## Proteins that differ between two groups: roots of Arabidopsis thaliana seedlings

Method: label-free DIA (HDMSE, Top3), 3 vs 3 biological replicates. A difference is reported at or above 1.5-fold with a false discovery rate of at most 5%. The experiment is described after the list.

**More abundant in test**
gene	protein name	factor	replicates agreeing
UXS2	UDP-glucuronic acid decarboxylase 2	11×	3/3
SBT4.12	Subtilase 4.12	9.5×	3/3
BIP2	Heat shock protein 70 (Hsp 70) family protein	7.6×	3/3
AAE3	Oxalate--CoA ligase	7.6×	3/3
PER1	Peroxidase 1	6.7×	3/3
CYOP	Probable cytosolic oligopeptidase A	6.7×	3/3
MPA1	Puromycin-sensitive aminopeptidase	6.5×	3/3
NAD7	NADH dehydrogenase [ubiquinone] iron-sulfur protein 2	6.5×	3/3
At5g20950	Beta-D-glucan exohydrolase-like protein	5.9×	3/3
UNE5	Thioredoxin family protein	5.5×	3/3
RPL30B	Large ribosomal subunit protein eL30y	5.4×	3/3
CAT3	Catalase 3	5.1×	3/3
PATL1	Patellin-1	4.7×	3/3
LPD2	Dihydrolipoyl dehydrogenase 2, mitochondrial	4.6×	3/3
RPS14B	Small ribosomal subunit protein uS11y	4.5×	3/3
CCT2	T-complex protein 1 subunit beta	4.5×	3/3
At1g24510	TCP-1/cpn60 chaperonin family protein	4.5×	3/3
At3g52990	Pyruvate kinase	4.4×	3/3
ANN2	Annexin D2	4.4×	3/3
HOG1	Adenosylhomocysteinase	4.4×	3/3
RPL11A	Large ribosomal subunit protein uL5z	4.1×	3/3
CICDH	Cytosolic isocitrate dehydrogenase [NADP]	4.1×	3/3
AGT2	Alanine:glyoxylate aminotransferase 2	4×	3/3
PGM2	Probable 2,3-bisphosphoglycerate-independent phosphoglycerate mutase 2	4×	3/3
PGM1	2,3-bisphosphoglycerate-independent phosphoglycerate mutase 1	4×	3/3
RPL30C	Large ribosomal subunit protein eL30x	3.9×	3/3
RPS5B	Small ribosomal subunit protein uS7y	3.8×	3/3
PATL2	Patellin-2	3.8×	3/3
F9D12.8	F9D12.8 protein	3.8×	3/3
LOS1	Elongation factor 2	3.7×	3/3
AAC1	ADP,ATP carrier protein 1, mitochondrial	3.6×	3/3
DGR2	Protein DUF642 L-GALACTONO-1,4-LACTONE-RESPONSIVE GENE 2	3.6×	3/3
PER44	Peroxidase 44	3.6×	3/3
MS1	5-methyltetrahydropteroyltriglutamate--homocysteine methyltransferase 1	3.6×	3/3
ANN1	Annexin D1	3.5×	3/3
MS2	5-methyltetrahydropteroyltriglutamate--homocysteine methyltransferase 2	3.5×	3/3
GAD1	Glutamate decarboxylase 1	3.5×	3/3
CCT4	T-complex protein 1 subunit delta	3.4×	3/3
IAR4	Pyruvate dehydrogenase E1 component subunit alpha-2, mitochondrial	3.4×	3/3
NSP2	Thiohydroximate-O-sulfate sulfur/sulfate-lyase (nitrile-forming) NSP2	3.4×	3/3
At3g24170	Glutathione reductase, cytosolic	3.3×	3/3
MPPbeta	Probable mitochondrial-processing peptidase subunit beta, mitochondrial	3.2×	3/3
AHA2	ATPase 2, plasma membrane-type	3.2×	3/3
ACO2	Aconitate hydratase 2, mitochondrial	3.2×	3/3
GDI2	Guanosine nucleotide diphosphate dissociation inhibitor 2	3.1×	3/3
UBQ8	Polyubiquitin 8	3.1×	3/3
CCT6B	T-complex protein 1 subunit zeta 2	3.1×	3/3
FOLD2	Bifunctional protein FolD 2	3.1×	3/3
GDI1	Guanosine nucleotide diphosphate dissociation inhibitor 1	3×	3/3
IMDH1	3-isopropylmalate dehydrogenase 1, chloroplastic	3×	3/3
A1	Elongation factor 1-alpha 1	3×	3/3
RPL41A	Small ribosomal subunit protein eS32 eS32z/eS32y/eS32x/eS32w/eS32v	3×	3/3
CYP73A5	Trans-cinnamate 4-monooxygenase	3×	3/3
RPS3C	Small ribosomal subunit protein uS3x	3×	3/3
GGP1	Gamma-glutamyl peptidase 1	2.9×	3/3
IBI1	Aspartate--tRNA ligase 2, cytoplasmic	2.8×	3/3
PAG1	Proteasome subunit alpha type-3	2.8×	3/3
At1g52070	Mannose-binding lectin superfamily protein	2.8×	3/3
SAHH2	Adenosylhomocysteinase 2	2.8×	3/3
ASP1	Aspartate aminotransferase, mitochondrial	2.8×	3/3
PER45	Peroxidase 45	2.7×	3/3
UBQ9	Polyubiquitin 9	2.7×	3/3
GSH1	Glutamate--cysteine ligase, chloroplastic	2.7×	3/3
RAN1	GTP-binding nuclear protein Ran-1	2.7×	3/3
DIR14	Dirigent protein 14	2.6×	3/3
At1g23190	Probable phosphoglucomutase, cytoplasmic 1	2.6×	3/3
RPS3A	40S ribosomal protein S3-1	2.6×	3/3
RPT5A	26S proteasome regulatory subunit 6A homolog A	2.6×	3/3
MUR1	GDP-mannose 4,6 dehydratase 2	2.6×	3/3
RPT3	26S proteasome regulatory subunit 6B homolog	2.5×	3/3
ACLB-1	ATP-citrate synthase beta chain protein 1	2.4×	3/3
CAC2	Biotin carboxylase, chloroplastic	2.4×	3/3
ACO1	Aconitate hydratase 1	2.4×	3/3
ACO3	Aconitate hydratase 3, mitochondrial	2.4×	3/3
SDH1-1	Succinate dehydrogenase [ubiquinone] flavoprotein subunit 1, mitochondrial	2.4×	3/3
GDH1	Glutamate dehydrogenase 1	2.4×	3/3
CRT1	Calreticulin-1	2.3×	3/3
PER57	Peroxidase 57	2.3×	3/3
dl3740c	HSR201-like protein	2.3×	3/3
CPN60B3	Chaperonin 60 subunit beta 3, chloroplastic	2.3×	3/3
CCT3	T-complex protein 1 subunit gamma	2.3×	3/3
SAM1	S-adenosylmethionine synthase 1	2.3×	3/3
emb2171	Ribosomal protein L14p/L23e family protein	2.3×	3/3
VHA-E1	V-type proton ATPase subunit E1	2.3×	3/3
GDH2	Glutamate dehydrogenase 2	2.2×	3/3
GLDP2	Glycine dehydrogenase (decarboxylating) 2, mitochondrial	2.2×	3/3
HSC70-1	Heat shock cognate protein 70-1	2.2×	3/3
UCR1-1	Cytochrome b-c1 complex subunit Rieske-1, mitochondrial	2.2×	3/3
At5g55070	Dihydrolipoyllysine-residue succinyltransferase component of 2-oxoglutarate dehydrogenase complex 1, mitochondrial	2.2×	3/3
SAM2	S-adenosylmethionine synthase 2	2.1×	3/3
EMB1467	AT5G37510 protein	2.1×	3/3
ACO4	1-aminocyclopropane-1-carboxylate oxidase 4	2.1×	3/3
SSU2	3-isopropylmalate dehydratase small subunit 2	2.1×	3/3
RPL12A	Large ribosomal subunit protein uL11z	2.1×	3/3
PER38	Peroxidase 38	2.1×	3/3
SBT1.8	Subtilisin-like protease SBT1.8	2.1×	3/3
XYL1	Alpha-xylosidase 1	2.1×	3/3
At5g26280	AT5g26280/T19G15_130	2.1×	3/3
PGD2	6-phosphogluconate dehydrogenase, decarboxylating 2	2×	3/3
EMB1144	Chorismate synthase	2×	3/3
HSP70-14	Heat shock 70 kDa protein 14	2×	3/3
NAI2	TSA1-like protein	2×	3/3
METK3	S-adenosylmethionine synthase 3	2×	3/3
RABD2A	Ras-related protein RABD2a	2×	3/3
GAPC2	Glyceraldehyde-3-phosphate dehydrogenase C2	2×	3/3
AGD2	Probable aldo-keto reductase 2	2×	3/3
UXS5	UDP-glucuronic acid decarboxylase 5	2×	3/3
POP2	Gamma-aminobutyrate transaminase POP2, mitochondrial	2×	3/3
HSP90-2	Heat shock protein 90-2	2×	3/3
T8G24.2	Uncharacterized protein T8G24.2	2×	3/3
DIR13	Dirigent protein 13	2×	3/3
PAL4	Phenylalanine ammonia-lyase 4	1.9×	3/3
GAPC1	Glyceraldehyde-3-phosphate dehydrogenase GAPC1, cytosolic	1.9×	3/3
SHM4	Serine hydroxymethyltransferase 4	1.9×	3/3
At1g18980	Germin-like protein subfamily T member 2	1.9×	3/3
PKP2	Plastidial pyruvate kinase 2	1.9×	3/3
PSAT2	Phosphoserine aminotransferase 2, chloroplastic	1.8×	3/3
GAMMACA3	Gamma carbonic anhydrase 3, mitochondrial	1.8×	3/3
At3g62560	Putative Sar1 GTP binding protein	1.8×	3/3
RHM1	Trifunctional UDP-glucose 4,6-dehydratase/UDP-4-keto-6-deoxy-D-glucose 3,5-epimerase/UDP-4-keto-L-rhamnose-reductase RHM1	1.8×	3/3
At2g37130	Peroxidase	1.8×	3/3
IDH6	Isocitrate dehydrogenase [NAD] catalytic subunit 6, mitochondrial	1.8×	3/3
APX1	L-ascorbate peroxidase 1, cytosolic	1.8×	3/3
PER37	Peroxidase 37	1.8×	3/3
GT72B1	UDP-Glycosyltransferase superfamily protein	1.7×	3/3
MQM1.19	Mov34/MPN/PAD-1 family protein	1.7×	3/3
PFK3	ATP-dependent 6-phosphofructokinase 3	1.7×	3/3
HSP70-10	Heat shock 70 kDa protein 10, mitochondrial	1.7×	3/3
PBC2	Proteasome subunit beta type-3-B	1.7×	3/3
KCR1	Very-long-chain 3-oxoacyl-CoA reductase 1	1.7×	3/3
PSAT1	Phosphoserine aminotransferase 1, chloroplastic	1.7×	3/3
At4g19880	Glutathione S-transferase family protein	1.7×	3/3
IIL1	3-isopropylmalate dehydratase large subunit, chloroplastic	1.7×	3/3
At3g13860	Chaperonin CPN60-like 2, mitochondrial	1.7×	3/3
PYRE-F	Uridine 5'-monophosphate synthase	1.7×	3/3
PME17	Probable pectinesterase/pectinesterase inhibitor 17	1.7×	3/3
CPN60B1	Chaperonin 60 subunit beta 1, chloroplastic	1.7×	3/3
CPN60	Chaperonin CPN60, mitochondrial	1.7×	3/3
PFP-BETA2	Pyrophosphate--fructose 6-phosphate 1-phosphotransferase subunit beta 2	1.7×	3/3
EIF4A1	Eukaryotic initiation factor 4A-1	1.7×	3/3
CCT7	T-complex protein 1 subunit eta	1.6×	3/3
ARP4	Actin-related protein 4	1.6×	3/3
FDH	Formate dehydrogenase, mitochondrial	1.6×	3/3
TUBB1	Tubulin beta-1 chain	1.6×	3/3
GRF12	14-3-3-like protein GF14 iota	1.6×	3/3
At5g12110	Elongation factor 1-beta 1	1.6×	3/3
CXE5	Probable carboxylesterase 5	1.6×	3/3
KDSA2	2-dehydro-3-deoxyphosphooctonate aldolase 2	1.6×	3/3
PER16	Peroxidase 16	1.6×	3/3
IDH5	Isocitrate dehydrogenase [NAD] catalytic subunit 5, mitochondrial	1.5×	3/3
PGD3	6-phosphogluconate dehydrogenase, decarboxylating 3, chloroplastic	1.5×	3/3

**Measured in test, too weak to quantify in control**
gene	protein name	replicates detected
HSP70-2	Heat shock 70 kDa protein 2	3/3
LPD1	Dihydrolipoyl dehydrogenase 1, mitochondrial	3/3
PER73	Peroxidase 73	3/3
NADP-ME3	Malic enzyme	3/3
PAD2	Proteasome subunit alpha type-7-B	3/3
UBQ12	Polyubiquitin 12	3/3
HSP90-4	Heat shock protein 90-4	3/3
FBA5	Fructose-bisphosphate aldolase 5, cytosolic	3/3
EDA36	Serine hydroxymethyltransferase	3/3

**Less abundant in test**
gene	protein	factor	replicates agreeing
At3g05900	Neurofilament protein-like protein	4.7×	3/3
FOX2	Berberine bridge enzyme-like 4	3.9×	3/3
ROSY1	MD-2-related lipid-recognition protein ROSY1	3.5×	3/3
FOX1	Berberine bridge enzyme-like 3	3.5×	3/3
PLP2	Patatin-like protein 2	3.3×	3/3
BAS1	2-Cys peroxiredoxin BAS1, chloroplastic	3.2×	3/3
GPX6	Probable phospholipid hydroperoxide glutathione peroxidase 6, mitochondrial	3.2×	3/3
AGT1	Serine--glyoxylate aminotransferase	2.7×	3/3
PPA6	Soluble inorganic pyrophosphatase 6, chloroplastic	2.7×	3/3
CSD1	Superoxide dismutase [Cu-Zn] 1	2.7×	3/3
CHI1	Chalcone--flavanone isomerase 1	2.6×	3/3
PER71	Peroxidase 71	2.5×	3/3
SBT3.5	Subtilase family protein	2.5×	3/3
DHAR1	Glutathione S-transferase DHAR1, mitochondrial	2.4×	3/3
VHA-H	V-type proton ATPase subunit H	2.4×	2/2
F6'H1	Feruloyl CoA ortho-hydroxylase 1	2.3×	3/3
NADP-ME1	NADP-dependent malic enzyme 1	2.3×	3/3
At1g78830	EP1-like glycoprotein 2	2.3×	3/3
ChiC	Class V chitinase	2.2×	3/3
ATX1	Copper transport protein ATX1	2.2×	3/3
OPR1	12-oxophytodienoate reductase 1	2.2×	3/3
BFRUCT4	Acid beta-fructofuranosidase 4, vacuolar	2.2×	3/3
atpB	ATP synthase subunit beta, chloroplastic	2.2×	3/3
CCH	Copper transport protein CCH	2.1×	3/3
At5g19860	At5g19860	2.1×	3/3
GSTF8	Glutathione S-transferase F8, chloroplastic	2.1×	3/3
IGMT2	Indole glucosinolate O-methyltransferase 2	2.1×	3/3
RD2	Adenine nucleotide alpha hydrolases-like superfamily protein	2.1×	3/3
KTI4	Kunitz trypsin inhibitor 4	2.1×	3/3
MRO11.13	MD-2-related lipid recognition domain-containing protein	2.1×	3/3
ADF2	AT3G46000 protein	2×	3/3
TIF3E1	Eukaryotic translation initiation factor 3 subunit E	2×	3/3
IGMT4	Indole glucosinolate O-methyltransferase 4	2×	3/3
ASD1	Alpha-L-arabinofuranosidase 1	1.9×	3/3
OSM34	Osmotin-like protein OSM34	1.9×	3/3
At4g30140	GDSL esterase/lipase At4g30140	1.9×	3/3
PCR8	Protein PLANT CADMIUM RESISTANCE 8	1.9×	3/3
MDB19.5	Alpha/beta-Hydrolases superfamily protein	1.9×	3/3
MSBP2	Membrane steroid-binding protein 2	1.9×	3/3
TIM17-2	Mitochondrial import inner membrane translocase subunit TIM17-2	1.8×	3/3
IVD	Isovaleryl-CoA dehydrogenase, mitochondrial	1.8×	3/3
SOUL-1	SOUL heme-binding family protein	1.8×	3/3
GSTF6	Glutathione S-transferase F6	1.8×	3/3
RPS12C	Small ribosomal subunit protein eS12y	1.8×	3/3
FLA8	Fasciclin-like arabinogalactan protein 8	1.8×	3/3
MSJ1.9	2-nitropropane dioxygenase-like protein	1.8×	3/3
BPA1	Binding partner of ACD11 1	1.8×	3/3
NIT2	Nitrilase 2	1.8×	3/3
PBD1	Proteasome subunit beta type-2-A	1.8×	3/3
FUM2	FUMARASE 2	1.7×	3/3
At1g78850	EP1-like glycoprotein 3	1.7×	3/3
GSL-OH	Probable 2-oxoacid dependent dioxygenase	1.7×	3/3
At3g45310	Cysteine proteinases superfamily protein	1.7×	3/3
DJ1B	Protein DJ-1 homolog B	1.7×	3/3
SBT1.4	Subtilisin-like protease SBT1.4	1.7×	3/3
T8B10_110	At3g60450	1.7×	3/3
CYTB5-E	Cytochrome b5 isoform E	1.7×	3/3
At2g30930	Expressed protein	1.7×	3/3
IGMT1	Indole glucosinolate O-methyltransferase 1	1.7×	3/3
GER2	AT1G17890 protein	1.7×	3/3
GSTU13	Glutathione S-transferase U13	1.7×	3/3
MLP329	MLP-like protein 329	1.7×	3/3
ALDH2C4	Aldehyde dehydrogenase family 2 member C4	1.6×	3/3
ATS3A	Embryo-specific protein ATS3A	1.6×	3/3
CPN20	20 kDa chaperonin, chloroplastic	1.6×	3/3
GLY3	Persulfide dioxygenase ETHE1 homolog, mitochondrial	1.6×	3/3
At3g59480	Probable fructokinase-4	1.6×	3/3
PRXIIC	Peroxiredoxin-2C	1.6×	3/3
GLP1	Germin-like protein subfamily T member 1	1.6×	3/3
DHAR2	Glutathione S-transferase DHAR2	1.6×	3/3
At2g32520	Alpha/beta-Hydrolases superfamily protein	1.6×	3/3
At4g13180	AT4g13180/F17N18_70	1.6×	3/3
SBP1	Selenium-binding protein 1	1.6×	3/3
PCR2	Protein PLANT CADMIUM RESISTANCE 2	1.5×	3/3
MLP328	MLP-like protein 328	1.5×	3/3
At4g28940	Phosphorylase superfamily protein	1.5×	3/3
AMC4	Metacaspase-4	1.5×	3/3
CYP19-1	Peptidyl-prolyl cis-trans isomerase CYP19-1	1.5×	3/3
At1g30230	Elongation factor 1-delta 1	1.5×	3/3
At2g18110	Elongation factor 1-delta 2	1.5×	3/3
TRX5	Thioredoxin H5	1.5×	3/3
PP2A4	Serine/threonine-protein phosphatase PP2A-4 catalytic subunit	1.5×	3/3

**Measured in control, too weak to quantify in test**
gene name	name	replicates detected
CAM6	Calmodulin-6	3/3
At3g53990	Adenine nucleotide alpha hydrolases-like superfamily protein	3/3
RBCS3B	Ribulose bisphosphate carboxylase small chain	3/3
JAL23	Jacalin-related lectin 23	3/3
At1g50390	Putative fructokinase-8	3/3
LAP3	Leucine aminopeptidase 3, chloroplastic	3/3
EIF4A-2	RNA helicase	3/3
At4g23680	AT4g23680/F9D16_150	3/3
At2g15130	Plant basic secretory protein (BSP) family protein	3/3
SSU3	3-isopropylmalate dehydratase small subunit 3	3/3
GSTF3	Glutathione S-transferase F3	3/3

What differed: G. diazotrophicus PAL5 volatiles (21 days) vs no volatiles. Gluconacetobacter diazotrophicus is a nitrogen-fixing endophytic bacterium that promotes plant growth. Arabidopsis thaliana seedlings shared an atmosphere with a culture of strain PAL5 for 21 days without physical contact, so only its volatile organic compounds could reach them, and their roots were compared with those of seedlings grown without the bacterium.

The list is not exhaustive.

Higher levels in exposed roots include several cytosolic ribosomal proteins, chaperones of the ER and cytosol (BiP2, CCT2, HSP70-2, HSP90-4) and glycolytic enzymes such as phosphoglycerate mutases and pyruvate kinase. Lower levels include defence and specialized-metabolism proteins such as berberine bridge enzyme-like FOX1 and FOX2, a class V chitinase, feruloyl-CoA 6'-hydroxylase and chalcone isomerase, along with some plastid proteins (Rubisco small chain RBCS3B was not detected in exposed roots). Some calls seen in one group only involve close paralogs (for example the dihydrolipoyl dehydrogenases LPD1 and LPD2), where shared peptides can shift the assignment between isoforms.